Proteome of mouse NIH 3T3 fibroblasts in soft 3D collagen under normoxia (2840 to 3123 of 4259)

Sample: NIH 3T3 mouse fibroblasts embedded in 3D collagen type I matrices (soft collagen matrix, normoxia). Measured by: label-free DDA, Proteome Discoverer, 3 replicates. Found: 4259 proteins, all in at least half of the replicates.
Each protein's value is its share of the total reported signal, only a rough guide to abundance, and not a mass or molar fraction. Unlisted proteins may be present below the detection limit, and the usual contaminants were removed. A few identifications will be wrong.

| rank | symbol | amount (ppm) |
| --- | --- | --- |
| 2840 | Tsr2 | 17 |
| 2841 | Nt5dc1 | 17 |
| 2842 | Smad4 | 17 |
| 2843 | Capn6 | 17 |
| 2844 | Hycc1 | 17 |
| 2845 | Rab13 | 17 |
| 2846 | Ppp1r11 | 17 |
| 2847 | Pla2g15 | 17 |
| 2848 | Utp18 | 17 |
| 2849 | Emc3 | 17 |
| 2850 | Trmt112 | 17 |
| 2851 | Lgalsl | 17 |
| 2852 | Lpgat1 | 17 |
| 2853 | Dhcr7 | 17 |
| 2854 | Aars2 | 17 |
| 2855 | Ikbkg | 17 |
| 2856 | Ttc9c | 17 |
| 2857 | Chmp5 | 17 |
| 2858 | Ppwd1 | 17 |
| 2859 | Ablim1 | 17 |
| 2860 | Nudt16l1 | 17 |
| 2861 | Xpnpep3 | 17 |
| 2862 | Tmem14c | 17 |
| 2863 | Prkcd | 17 |
| 2864 | Slc12a4 | 17 |
| 2865 | Nr3c1 | 17 |
| 2866 | Pofut1 | 17 |
| 2867 | Hspa13 | 17 |
| 2868 | Akap8l | 17 |
| 2869 | Copz2 | 17 |
| 2870 | Tfrc | 17 |
| 2871 | Rtkn | 17 |
| 2872 | Dera | 17 |
| 2873 | Sdcbp | 16 |
| 2874 | Wdr70 | 16 |
| 2875 | Ddx54 | 16 |
| 2876 | Gosr1 | 16 |
| 2877 | Gripap1 | 16 |
| 2878 | Akt1s1 | 16 |
| 2879 | Pml | 16 |
| 2880 | Srgap2 | 16 |
| 2881 | Nt5dc3 | 16 |
| 2882 | Akt2 | 16 |
| 2883 | Slc44a2 | 16 |
| 2884 | Pten | 16 |
| 2885 | Wdr37 | 16 |
| 2886 | Mipep | 16 |
| 2887 | Usp48 | 16 |
| 2888 | Rida | 16 |
| 2889 | Coq9 | 16 |
| 2890 | Rab8b | 16 |
| 2891 | Tmem256 | 16 |
| 2892 | Thada | 16 |
| 2893 | Rala | 16 |
| 2894 | Pqbp1 | 16 |
| 2895 | Syvn1 | 16 |
| 2896 | Ndufa13 | 16 |
| 2897 | Thoc5 | 16 |
| 2898 | Pecr | 16 |
| 2899 | Wdr75 | 16 |
| 2900 | Ptges2 | 16 |
| 2901 | Mak16 | 16 |
| 2902 | Phip | 16 |
| 2903 | Ube3c | 16 |
| 2904 | Tex264 | 16 |
| 2905 | Bak1 | 16 |
| 2906 | Asf1a | 16 |
| 2907 | Bccip | 16 |
| 2908 | Szt2 | 16 |
| 2909 | Serpina3n | 16 |
| 2910 | Serhl | 16 |
| 2911 | Gadd45gip1 | 16 |
| 2912 | Emc10 | 16 |
| 2913 | Yif1b | 16 |
| 2914 | Tbc1d5 | 16 |
| 2915 | Sqstm1 | 16 |
| 2916 | Macrod1 | 16 |
| 2917 | Pex19 | 16 |
| 2918 | B3glct | 16 |
| 2919 | Ddi2 | 16 |
| 2920 | Mccc2 | 16 |
| 2921 | Mrpl40 | 16 |
| 2922 | Zfyve21 | 16 |
| 2923 | Trmt1 | 16 |
| 2924 | Msi2 | 16 |
| 2925 | Mrps2 | 15 |
| 2926 | Pak3 | 15 |
| 2927 | Tradd | 15 |
| 2928 | Lzic | 15 |
| 2929 | Dnajc19 | 15 |
| 2930 | Naa35 | 15 |
| 2931 | Pcid2 | 15 |
| 2932 | Q9D937 | 15 |
| 2933 | Coq7 | 15 |
| 2934 | Heatr3 | 15 |
| 2935 | Eif2b1 | 15 |
| 2936 | Ntmt1 | 15 |
| 2937 | Pdp1 | 15 |
| 2938 | Mrpl38 | 15 |
| 2939 | Heatr5b | 15 |
| 2940 | Mbnl1 | 15 |
| 2941 | Casp6 | 15 |
| 2942 | Xrcc1 | 15 |
| 2943 | Atp6v1f | 15 |
| 2944 | Prxl2a | 15 |
| 2945 | Map4k4 | 15 |
| 2946 | Fhl2 | 15 |
| 2947 | Slc30a7 | 15 |
| 2948 | Hras | 15 |
| 2949 | Slc35f6 | 15 |
| 2950 | Ndufs2 | 15 |
| 2951 | Xrn1 | 15 |
| 2952 | Smarcad1 | 15 |
| 2953 | Braf | 15 |
| 2954 | Lars2 | 15 |
| 2955 | Zfpl1 | 15 |
| 2956 | Armcx2 | 15 |
| 2957 | Fyco1 | 15 |
| 2958 | Lamtor2 | 15 |
| 2959 | Actr1a | 15 |
| 2960 | Tead1 | 15 |
| 2961 | Taco1 | 15 |
| 2962 | Grb14 | 15 |
| 2963 | Cks1b | 15 |
| 2964 | Atp6ap1 | 15 |
| 2965 | Polr2c | 15 |
| 2966 | Ints7 | 15 |
| 2967 | Casp12 | 15 |
| 2968 | Dcaf7 | 15 |
| 2969 | Rigi | 15 |
| 2970 | Cox7b | 15 |
| 2971 | Gtf2e2 | 15 |
| 2972 | Mrps28 | 15 |
| 2973 | Ccdc90b | 15 |
| 2974 | Utp11 | 15 |
| 2975 | Foxk1 | 15 |
| 2976 | Mcrip1 | 15 |
| 2977 | Ecsit | 14 |
| 2978 | Srp9 | 14 |
| 2979 | Pak1ip1 | 14 |
| 2980 | Reps1 | 14 |
| 2981 | Ptgs2 | 14 |
| 2982 | Echdc1 | 14 |
| 2983 | Vps37b | 14 |
| 2984 | Kifc1 | 14 |
| 2985 | Trir | 14 |
| 2986 | Arhgef7 | 14 |
| 2987 | Adck1 | 14 |
| 2988 | Clpb | 14 |
| 2989 | Pef1 | 14 |
| 2990 | D8Ertd738e | 14 |
| 2991 | Mre11 | 14 |
| 2992 | Pcbd2 | 14 |
| 2993 | Siae | 14 |
| 2994 | Ccdc50 | 14 |
| 2995 | Ugt1a6 | 14 |
| 2996 | Cers5 | 14 |
| 2997 | Nup85 | 14 |
| 2998 | Kdm2a | 14 |
| 2999 | Mcf2l | 14 |
| 3000 | Tomm22 | 14 |
| 3001 | Psmg4 | 14 |
| 3002 | Dglucy | 14 |
| 3003 | Eif4e2 | 14 |
| 3004 | Dhrs9 | 14 |
| 3005 | C1s1 | 14 |
| 3006 | Stx5 | 14 |
| 3007 | Nup43 | 14 |
| 3008 | Itgb5 | 14 |
| 3009 | Cog2 | 14 |
| 3010 | Rbbp5 | 14 |
| 3011 | Fndc3a | 14 |
| 3012 | Supv3l1 | 14 |
| 3013 | Cdc37l1 | 14 |
| 3014 | Dnajc5 | 14 |
| 3015 | Noc3l | 14 |
| 3016 | Mrpl21 | 14 |
| 3017 | Commd3 | 14 |
| 3018 | Bles03 | 14 |
| 3019 | Las1l | 14 |
| 3020 | Ifitm2 | 13 |
| 3021 | Mxra7 | 13 |
| 3022 | Rab24 | 13 |
| 3023 | Bicd1 | 13 |
| 3024 | Snx33 | 13 |
| 3025 | Lgmn | 13 |
| 3026 | Pkp1 | 13 |
| 3027 | Lnpk | 13 |
| 3028 | Hdhd2 | 13 |
| 3029 | Naa20 | 13 |
| 3030 | Fads2 | 13 |
| 3031 | Epn1 | 13 |
| 3032 | Mms19 | 13 |
| 3033 | Arl8a | 13 |
| 3034 | Tubgcp3 | 13 |
| 3035 | Grsf1 | 13 |
| 3036 | Bckdhb | 13 |
| 3037 | Atp2a3 | 13 |
| 3038 | Ash2l | 13 |
| 3039 | Hsd17b7 | 13 |
| 3040 | Cops7b | 13 |
| 3041 | Tns1 | 13 |
| 3042 | Mad1l1 | 13 |
| 3043 | Shc1 | 13 |
| 3044 | Mdc1 | 13 |
| 3045 | Kyat3 | 13 |
| 3046 | Trmt1l | 13 |
| 3047 | Creg1 | 13 |
| 3048 | Cd2bp2 | 13 |
| 3049 | Micu1 | 13 |
| 3050 | Erbin | 13 |
| 3051 | Leo1 | 13 |
| 3052 | Snx7 | 13 |
| 3053 | Vac14 | 13 |
| 3054 | Alg11 | 13 |
| 3055 | Sdf2l1 | 13 |
| 3056 | Git1 | 13 |
| 3057 | Nelfe | 13 |
| 3058 | Mcmbp | 13 |
| 3059 | Tor1aip2 | 13 |
| 3060 | Sox9 | 13 |
| 3061 | Tmem65 | 13 |
| 3062 | Mycbp | 13 |
| 3063 | Sltm | 13 |
| 3064 | Vps13c | 13 |
| 3065 | Fmn1 | 13 |
| 3066 | Gabpa | 13 |
| 3067 | Zc3h11a | 13 |
| 3068 | Syn1 | 13 |
| 3069 | Tm7sf3 | 13 |
| 3070 | Gpaa1 | 13 |
| 3071 | Tollip | 13 |
| 3072 | Ints11 | 13 |
| 3073 | Nubp2 | 13 |
| 3074 | Wdr33 | 13 |
| 3075 | Eri3 | 13 |
| 3076 | Kifbp | 13 |
| 3077 | Rprd2 | 13 |
| 3078 | Hip1r | 13 |
| 3079 | Ier3ip1 | 13 |
| 3080 | Nif3l1 | 13 |
| 3081 | Exosc7 | 13 |
| 3082 | Pdgfra | 12 |
| 3083 | Arhgap35 | 12 |
| 3084 | Ep400 | 12 |
| 3085 | Tmf1 | 12 |
| 3086 | Erlin1 | 12 |
| 3087 | Lpcat3 | 12 |
| 3088 | Thoc3 | 12 |
| 3089 | Vamp7 | 12 |
| 3090 | Commd5 | 12 |
| 3091 | Psme3ip1 | 12 |
| 3092 | Fxr2 | 12 |
| 3093 | Entpd5 | 12 |
| 3094 | Noc4l | 12 |
| 3095 | Cttnbp2nl | 12 |
| 3096 | Wdr77 | 12 |
| 3097 | Mob4 | 12 |
| 3098 | Chd7 | 12 |
| 3099 | Sil1 | 12 |
| 3100 | Rbx1 | 12 |
| 3101 | Trim33 | 12 |
| 3102 | Mrpl10 | 12 |
| 3103 | Brd3 | 12 |
| 3104 | Rrp8 | 12 |
| 3105 | Nvl | 12 |
| 3106 | Riox1 | 12 |
| 3107 | Tamm41 | 12 |
| 3108 | Wtap | 12 |
| 3109 | Ythdf2 | 12 |
| 3110 | Ddrgk1 | 12 |
| 3111 | Msto1 | 12 |
| 3112 | Acsl5 | 12 |
| 3113 | Cox7a2 | 12 |
| 3114 | Atl2 | 12 |
| 3115 | Ccnl1 | 12 |
| 3116 | Ptp4a2 | 12 |
| 3117 | Ppil3 | 12 |
| 3118 | Tmem120a | 12 |
| 3119 | Hacd2 | 12 |
| 3120 | Gphn | 12 |
| 3121 | Stx7 | 12 |
| 3122 | Higd1a | 12 |
| 3123 | Hmmr | 12 |